## SAUSA300_1895 Nitric oxide synthase oxygenase in Staphylococcus aureus [A0A0H2XII3]

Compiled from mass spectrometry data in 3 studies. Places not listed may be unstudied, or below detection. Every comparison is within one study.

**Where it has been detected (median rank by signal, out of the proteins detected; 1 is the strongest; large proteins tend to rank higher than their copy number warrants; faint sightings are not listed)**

cultured cells | no. 820 of 1300 (3 studies, 800 to 820)

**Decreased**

growth on bovine serum vs growth on BHI [Staphylococcus aureus JE2 (MRSA) cultures grown on agar]: 3.3x (n=5)
growth in milk vs growth on BHI [Staphylococcus aureus JE2 (MRSA) cultures grown on agar]: 2.6x (n=5)